== Proteins in small extracellular vesicles (exosomes) from human SW620 colorectal cancer cells [1-195 of 1171] ==

SW620 cells come from a lymph-node metastasis of human colorectal adenocarcinoma. Small extracellular vesicles, often called exosomes, were pelleted from their culture medium at high speed. They were then purified by density separation.

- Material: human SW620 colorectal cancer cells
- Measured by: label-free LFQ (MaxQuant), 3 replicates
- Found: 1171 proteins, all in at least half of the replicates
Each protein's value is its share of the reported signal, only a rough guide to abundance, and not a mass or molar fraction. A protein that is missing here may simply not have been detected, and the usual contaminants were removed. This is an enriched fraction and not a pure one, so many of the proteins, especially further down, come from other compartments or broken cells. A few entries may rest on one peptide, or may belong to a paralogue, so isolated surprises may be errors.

1. Actin, cytoplasmic 2 (ACTG1)  22%, known location: cytoplasm and cytoskeleton
2. Alpha-actinin-4 (ACTN4)  3.8%, known location: nucleus and cytoplasm
3. Moesin (MSN)  2.7%, known location: cell membrane and cytoplasm
4. Cofilin-1 (CFL1)  2.1%, known location: nucleus and cytoplasm
5. Annexin A2 (ANXA2)  2%, known location: secreted and extracellular space
6. Ras GTPase-activating-like protein IQGAP1 (IQGAP1)  1.8%, known location: cell membrane and nucleus
7. Glyceraldehyde-3-phosphate dehydrogenase (GAPDH)  1.7%, known location: cytoplasm and cytosol
8. Alpha-enolase (ENO1)  1.5%, known location: cytoplasm and cell membrane
9. Alpha-actinin-1 (ACTN1)  1.3%, known location: cytoplasm and cytoskeleton
10. Chloride intracellular channel protein 1 (CLIC1)  1.2%, known location: nucleus and cytoplasm
11. Phosphoglycerate kinase 1 (PGK1)  0.99%, known location: cytoplasm and cytosol
12. Peptidyl-prolyl cis-trans isomerase A (PPIA)  0.99%, known location: cytoplasm and secreted
13. Integrin beta-4 (ITGB4)  0.93%, known location: cell membrane and cell junction
14. 14-3-3 protein epsilon (YWHAE)  0.92%, known location: nucleus and cytoplasm
15. Neutral amino acid transporter B(0) (SLC1A5)  0.83%, known location: cell membrane and melanosome
16. Profilin-1 (PFN1)  0.78%, known location: cytoplasm and cytoskeleton
17. Ezrin (EZR)  0.77%, known location: apical cell membrane and cell projection
18. Integrin alpha-6 (ITGA6)  0.77%, known location: cell membrane
19. Pyruvate kinase PKM (PKM)  0.74%, known location: cytoplasm and nucleus
20. L-lactate dehydrogenase A chain (LDHA)  0.72%, known location: cytoplasm
21. Elongation factor 1-alpha 1 (EEF1A1)  0.71%, known location: cytoplasm and nucleus
22. Guanine nucleotide-binding protein G(I)/G(S)/G(T) subunit beta-1 (GNB1)  0.71%
23. Villin-1 (VIL1)  0.71%, known location: cytoplasm and cytoskeleton
24. Sodium/potassium-transporting ATPase subunit alpha-1 (ATP1A1)  0.67%, known location: cell membrane and basolateral cell membrane
25. EH domain-containing protein 1 (EHD1)  0.66%, known location: recycling endosome membrane and early endosome membrane
26. Plastin-2 (LCP1)  0.65%, known location: cytoplasm and cytoskeleton
27. Myosin-9 (MYH9)  0.62%, known location: cytoplasm and cytoskeleton
28. Heat shock cognate 71 kDa protein (HSPA8)  0.62%, known location: cytoplasm and melanosome
29. Solute carrier family 2, facilitated glucose transporter member 1 (SLC2A1)  0.6%, known location: cell membrane and melanosome
30. Guanine nucleotide-binding protein G(i) subunit alpha-2 (GNAI2)  0.58%, known location: cytoplasm and cytoskeleton
31. Ubiquitin-ribosomal protein eS31 fusion protein (RPS27A)  0.58%, known location: cytoplasm and nucleus
32. Actin-related protein 3 (ACTR3)  0.56%, known location: cytoplasm and cytoskeleton
33. 14-3-3 protein zeta/delta (YWHAZ)  0.55%, known location: cytoplasm and melanosome
34. 4F2 cell-surface antigen heavy chain (SLC3A2)  0.54%
35. Catenin alpha-1 (CTNNA1)  0.53%, known location: cytoplasm and cytoskeleton
36. Heat shock protein HSP 90-alpha (HSP90AA1)  0.49%, known location: nucleus and cytoplasm
37. Tubulin beta-4B chain (TUBB4B)  0.48%, known location: cytoplasm and cytoskeleton
38. Tubulin alpha-1B chain (TUBA1B)  0.45%, known location: cytoplasm and cytoskeleton
39. EH domain-containing protein 4 (EHD4)  0.45%, known location: early endosome membrane and recycling endosome membrane
40. Fructose-bisphosphate aldolase A (ALDOA)  0.45%, known location: cytoplasm and myofibril
41. Triosephosphate isomerase (TPI1)  0.45%, known location: cytoplasm
42. WD repeat-containing protein 1 (WDR1)  0.44%, known location: cytoplasm and cytoskeleton
43. Unconventional myosin-Ic (MYO1C)  0.43%
44. Catenin delta-1 (CTNND1)  0.43%
45. Protein Niban 2 (NIBAN2)  0.42%, known location: cytoplasm and cytosol
46. Actin-related protein 2 (ACTR2)  0.39%, known location: cytoplasm and cytoskeleton
47. Cytoplasmic FMR1-interacting protein 1 (CYFIP1)  0.38%, known location: cytoplasm and perinuclear region
48. Tetraspanin (CD9)  0.37%
49. Filamin-A (FLNA)  0.37%
50. Catenin beta-1 (CTNNB1)  0.35%, known location: cytoplasm and nucleus
51. Actin-related protein 2/3 complex subunit 2 (ARPC2)  0.35%, known location: cytoplasm and cytoskeleton
52. Nck-associated protein 1 (NCKAP1)  0.34%, known location: cell membrane and cell projection
53. Actin-related protein 2/3 complex subunit 4 (ARPC4-TTLL3)  0.33%
54. HLA class I histocompatibility antigen, A alpha chain (HLA-A)  0.32%, known location: cell membrane and endoplasmic reticulum
55. Unconventional myosin-Ib (MYO1B)  0.32%
56. Ras-related C3 botulinum toxin substrate 1 (RAC1)  0.32%, known location: cell membrane and melanosome
57. Unconventional myosin-Id (MYO1D)  0.31%, known location: cytoplasm and perikaryon
58. Glutathione S-transferase P (GSTP1)  0.3%, known location: cytoplasm and mitochondrion
59. Rab GDP dissociation inhibitor beta (GDI2)  0.28%, known location: cytoplasm and membrane
60. Na(+)/H(+) exchange regulatory cofactor NHE-RF1 (NHERF1)  0.27%, known location: cytoplasm and apical cell membrane
61. Filamin-B (FLNB)  0.27%, known location: cytoplasm and cell cortex
62. Syntenin-1 (SDCBP)  0.26%, known location: cell junction and focal adhesion
63. Ephrin type-A receptor 2 (EPHA2)  0.25%, known location: cell membrane and cell projection
64. Chloride intracellular channel protein 4 (CLIC4)  0.25%, known location: cytoplasm and cytoskeleton
65. Basigin (BSG)  0.25%, known location: melanosome and cell membrane
66. Programmed cell death 6-interacting protein (PDCD6IP)  0.25%, known location: cytoplasm and cytosol
67. L-lactate dehydrogenase B chain (LDHB)  0.24%, known location: cytoplasm and mitochondrion
68. Heat shock protein HSP 90-beta (HSP90AB1)  0.24%, known location: cytoplasm and melanosome
69. Elongation factor 2 (EEF2)  0.24%, known location: cytoplasm and nucleus
70. Fatty acid synthase (FASN)  0.24%, known location: cytoplasm and melanosome
71. Coronin-1C (CORO1C)  0.24%, known location: cell membrane and cell projection
72. Transforming protein RhoA (RHOA)  0.23%, known location: cell membrane and cytoplasm
73. F-actin-capping protein subunit alpha-1 (CAPZA1)  0.23%, known location: cytoplasm and cytoskeleton
74. Integrin beta-1 (ITGB1)  0.23%, known location: cell membrane and cell projection
75. Sodium/potassium-transporting ATPase subunit beta-3 (ATP1B3)  0.23%, known location: apical cell membrane and basolateral cell membrane
76. Myosin light polypeptide 6 (MYL6)  0.22%
77. GTPase KRas (KRAS)  0.22%, known location: cell membrane and endomembrane system
78. Plastin-3 (PLS3)  0.2%, known location: cytoplasm
79. Tropomyosin alpha-4 chain (TPM4)  0.2%, known location: cytoplasm and cytoskeleton
80. Actin-related protein 2/3 complex subunit 1B (ARPC1B)  0.2%, known location: cytoplasm and cytoskeleton
81. Ras-related protein Rab-11B (RAB11B)  0.2%, known location: recycling endosome membrane and cytoplasmic vesicle
82. Rho GDP-dissociation inhibitor 1 (ARHGDIA)  0.2%, known location: cytoplasm
83. Epithelial cell adhesion molecule (EPCAM)  0.2%
84. Ras-related protein Rap-1b (RAP1B)  0.19%, known location: cell membrane and cytoplasm
85. Guanine nucleotide-binding protein G(s) subunit alpha isoforms XLas (GNAS)  0.19%, known location: cell membrane and apical cell membrane
86. Myosin-10 (MYH10)  0.19%, known location: cell projection and lamellipodium
87. 2',3'-cyclic-nucleotide 3'-phosphodiesterase (CNP)  0.18%, known location: membrane and melanosome
88. Cell division control protein 42 homolog (CDC42)  0.18%, known location: cell membrane and cytoplasm
89. Ras-related protein Ral-B (RALB)  0.18%, known location: cell membrane and midbody
90. Guanine nucleotide-binding protein G(I)/G(S)/G(T) subunit beta-2 (GNB2)  0.18%, known location: cytoplasm and perinuclear region
91. ADP-ribosylation factor 4 (ARF4)  0.18%, known location: Golgi and membrane
92. Peroxiredoxin-1 (PRDX1)  0.18%, known location: cytoplasm and melanosome
93. Nucleoside diphosphate kinase (EC 2.7.4.6) (NME1-NME2)  0.18%
94. 14-3-3 protein gamma (YWHAG)  0.17%, known location: cytoplasm and cytosol
95. Capping protein (Actin filament) muscle Z-line, beta, isoform CRA_a (F-actin-capping protein subunit beta) (CAPZB)  0.17%
96. Destrin (DSTN)  0.17%
97. Radixin (RDX)  0.16%, known location: cell membrane and cytoplasm
98. Protein S100-A10 (S100A10)  0.16%
99. CUB domain-containing protein 1 (CDCP1)  0.16%, known location: cell membrane and secreted
100. Actin-related protein 2/3 complex subunit 3 (ARPC3)  0.15%, known location: cytoplasm and cytoskeleton
101. Disco-interacting protein 2 homolog B (DIP2B)  0.15%, known location: cell projection and dendrite
102. Tyrosine-protein kinase Lck (LCK)  0.15%, known location: cell membrane and cytoplasm
103. Serine/threonine-protein phosphatase PP1-alpha catalytic subunit (PPP1CA)  0.15%, known location: cytoplasm and nucleus
104. Epidermal growth factor receptor kinase substrate 8-like protein 2 (EPS8L2)  0.15%, known location: cytoplasm and cell projection
105. Glucose-6-phosphate isomerase (GPI)  0.15%, known location: cytoplasm and secreted
106. Protein S100-A4 (S100A4)  0.15%, known location: secreted and nucleus
107. Monocarboxylate transporter 4 (SLC16A3)  0.15%, known location: cell membrane and basolateral cell membrane
108. Phosphoglycerate mutase 1 (PGAM1)  0.15%
109. ADP-ribosylation factor 6 (ARF6)  0.14%, known location: cytoplasm and cytosol
110. Cytoplasmic dynein 1 heavy chain 1 (DYNC1H1)  0.14%, known location: cytoplasm and cytoskeleton
111. Galectin-1 (LGALS1)  0.14%, known location: secreted and extracellular space
112. Fascin (FSCN1)  0.13%, known location: cytoplasm and cytosol
113. Band 4.1-like protein 2 (EPB41L2)  0.13%
114. Transgelin-2 (TAGLN2)  0.13%
115. Transferrin receptor protein 1 (TFRC)  0.13%, known location: cell membrane and melanosome
116. Spectrin alpha chain, non-erythrocytic 1 (SPTAN1)  0.13%, known location: cytoplasm and cytoskeleton
117. Ras-related protein Rab-6A (RAB6A)  0.13%, known location: Golgi and cytoplasmic vesicle
118. 14-3-3 protein beta/alpha (YWHAB)  0.13%, known location: cytoplasm and melanosome
119. Talin-1 (TLN1)  0.12%, known location: cell projection and ruffle membrane
120. LIM and SH3 domain protein 1 (LASP1)  0.12%, known location: cytoplasm and cell cortex
121. Guanine nucleotide-binding protein G(i) subunit alpha-3 (GNAI3)  0.12%, known location: cytoplasm and cell membrane
122. Ubiquitin-like modifier-activating enzyme 1 (UBA1)  0.12%, known location: cytoplasm and mitochondrion
123. Anoctamin-1 (ANO1)  0.12%, known location: apical cell membrane and presynapse
124. Calmodulin-2 (CALM2)  0.12%
125. Tubulin beta chain (TUBB)  0.11%
126. Guanine nucleotide-binding protein subunit alpha-13 (GNA13)  0.11%, known location: cell membrane and melanosome
127. Epidermal growth factor receptor kinase substrate 8 (EPS8)  0.11%, known location: cytoplasm and cell cortex
128. Ras-related protein Rab-10 (RAB10)  0.11%, known location: cytoplasmic vesicle membrane and Golgi
129. Calcium-binding protein 39 (CAB39)  0.11%, known location: cytoplasm
130. ADP-ribosylation factor 1 (ARF1)  0.11%, known location: Golgi and synapse
131. Tetraspanin (CD81)  0.1%
132. Ras-related protein Rab-7a (RAB7A)  0.1%, known location: cytoplasmic vesicle and phagosome membrane
133. Tropomyosin alpha-3 chain (TPM3)  0.098%
134. Plakophilin-3 (PKP3)  0.098%, known location: nucleus and cell junction
135. Actin-related protein 2/3 complex subunit 5 (ARPC5)  0.098%, known location: cytoplasm and cytoskeleton
136. Annexin A5 (ANXA5)  0.097%
137. Macrophage migration inhibitory factor (MIF)  0.097%, known location: secreted and cytoplasm
138. Putative hydrolase DDAH2 (DDAH2)  0.096%, known location: cytoplasm and mitochondrion
139. 14-3-3 protein theta (YWHAQ)  0.095%, known location: cytoplasm
140. Clathrin heavy chain 1 (CLTC)  0.095%, known location: cytoplasmic vesicle membrane and membrane
141. Ras-related protein Ral-A (RALA)  0.094%, known location: cell membrane and cleavage furrow
142. Galectin-3 (LGALS3)  0.094%, known location: cytoplasm and nucleus
143. Integrin alpha-2 (ITGA2)  0.094%, known location: membrane
144. BAR/IMD domain-containing adapter protein 2 (BAIAP2)  0.093%, known location: cytoplasm and membrane
145. Src substrate cortactin (CTTN)  0.093%, known location: cytoplasm and cytoskeleton
146. Actin-related protein 2/3 complex subunit 5-like protein (ARPC5L)  0.093%, known location: cytoplasm and cytoskeleton
147. Annexin A3 (ANXA3)  0.092%
148. Long-chain-fatty-acid--CoA ligase 4 (ACSL4)  0.092%, known location: mitochondrion and peroxisome
149. Ras-related protein Rab-5C (RAB5C)  0.091%, known location: cell membrane and early endosome membrane
150. Disks large homolog 1 (DLG1)  0.09%, known location: cell membrane and basolateral cell membrane
151. Peroxiredoxin-6 (PRDX6)  0.089%, known location: cytoplasm and lysosome
152. Parkinson disease protein 7 (PARK7)  0.088%, known location: cell membrane and cytoplasm
153. Adenosylhomocysteinase (AHCY)  0.085%, known location: cytoplasm and melanosome
154. Vinculin (VCL)  0.085%, known location: cell membrane and cell junction
155. TRAF2 and NCK-interacting protein kinase (TNIK)  0.084%, known location: nucleus and cytoplasm
156. Dedicator of cytokinesis protein 9 (DOCK9)  0.083%
157. Annexin A4 (ANXA4)  0.082%, known location: zymogen granule membrane
158. Coronin-1B (CORO1B)  0.082%, known location: cytoplasm and cytoskeleton
159. Unconventional myosin-XVIIIa (MYO18A)  0.081%, known location: Golgi and cytoplasm
160. Drebrin-like protein (DBNL)  0.081%, known location: cytoplasm and cytoskeleton
161. Thioredoxin (TXN)  0.081%, known location: nucleus and cytoplasm
162. Heat shock 70 kDa protein 1B (HSPA1B)  0.08%, known location: cytoplasm and cytoskeleton
163. Protein scribble homolog (SCRIB)  0.08%, known location: cell membrane and cell junction
164. F-actin-capping protein subunit alpha-2 (CAPZA2)  0.079%
165. Histone H4 (H4C1)  0.078%, known location: nucleus and chromosome
166. Spectrin beta chain, non-erythrocytic 1 (SPTBN1)  0.076%, known location: cytoplasm and cytoskeleton
167. Bifunctional phosphoribosylaminoimidazole carboxylase/phosphoribosylaminoimidazole succinocarboxamide synthetase (PAICS)  0.076%
168. Phosphatidylethanolamine-binding protein 1 (PEBP1)  0.076%, known location: cytoplasm
169. Proteolipid protein 2 (PLP2)  0.075%, known location: membrane
170. Anion exchange protein (SLC4A7)  0.075%
171. Alanine--tRNA ligase, cytoplasmic (AARS1)  0.075%, known location: cytoplasm and nucleus
172. Cadherin-1 (CDH1)  0.075%, known location: cell junction and adherens junction
173. Sodium-coupled neutral amino acid symporter 2 (SLC38A2)  0.074%, known location: cell membrane
174. Eukaryotic initiation factor 4A-I (EIF4A1)  0.073%, known location: cytoplasm and perinuclear region
175. Dynamin-2 (DNM2)  0.072%, known location: cytoplasm and cytoskeleton
176. Ras-related protein Rab-1A (RAB1A)  0.07%, known location: Golgi and endoplasmic reticulum
177. Plastin-1 (PLS1)  0.069%, known location: cytoplasm and cell projection
178. Eukaryotic translation initiation factor 5A-1 (EIF5A)  0.069%, known location: cytoplasm and nucleus
179. Adenylyl cyclase-associated protein 1 (CAP1)  0.069%, known location: cell membrane
180. Retinol-binding protein 1 (RBP1)  0.068%, known location: cytoplasm and lipid droplet
181. Protein kinase C and casein kinase substrate in neurons protein 3 (PACSIN3)  0.068%, known location: cytoplasm and cell membrane
182. GTP-binding nuclear protein Ran (RAN)  0.068%
183. Neuroblast differentiation-associated protein AHNAK (AHNAK)  0.067%, known location: nucleus
184. Plexin-B2 (PLXNB2)  0.067%, known location: cell membrane
185. Acetyl-CoA acetyltransferase, cytosolic (ACAT2)  0.066%, known location: cytoplasm and cytosol
186. Ras GTPase-activating protein 3 (RASA3)  0.066%, known location: cell membrane
187. Septin-2 (SEPTIN2)  0.066%, known location: cytoplasm and cytoskeleton
188. Ras-related protein Rap-2b (RAP2B)  0.065%, known location: recycling endosome membrane
189. MARCKS-related protein (MARCKSL1)  0.064%, known location: cytoplasm and cytoskeleton
190. Peroxiredoxin-2 (PRDX2)  0.064%, known location: cytoplasm
191. Ras-related protein R-Ras (RRAS)  0.064%, known location: cell membrane
192. Programmed cell death protein 10 (PDCD10)  0.064%, known location: cytoplasm and Golgi
193. Serine/threonine-protein kinase 24 (cDNA FLJ61159, highly similar to Serine/threonine-protein kinase 24 (EC 2.7.11.1)) (STK24)  0.063%
194. Galectin-3-binding protein (LGALS3BP)  0.063%, known location: secreted and extracellular space
195. Hypoxanthine-guanine phosphoribosyltransferase (HPRT1)  0.063%, known location: cytoplasm

Actin-cortex proteins dominate: alpha-actinins, moesin, ezrin, IQGAP1, cofilin, and the Arp2/3 subunits ACTR2 and ACTR3. The intestinal brush-border protein villin-1 and the adherens-junction catenins alpha-1, beta-1 and delta-1 are also prominent, together with integrins, the tetraspanin CD9 and EHD1/EHD4.